**Cricetulus griseus 2-oxoglutarate dehydrogenase complex component E1 (I79_011865)**

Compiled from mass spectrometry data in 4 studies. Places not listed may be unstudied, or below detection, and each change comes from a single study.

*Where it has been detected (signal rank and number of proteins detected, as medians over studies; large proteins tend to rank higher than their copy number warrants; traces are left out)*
• CHO-K1GS cells; no. 110 of 4700 (1 study)
• CHO-K1 cells; no. 230 of 4400 (3 studies, 76 to 780)

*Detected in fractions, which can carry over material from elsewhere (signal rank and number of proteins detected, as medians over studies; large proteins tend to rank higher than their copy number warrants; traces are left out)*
• CHO cells, subcellular fractions pooled; no. 290 of 4600 (1 study)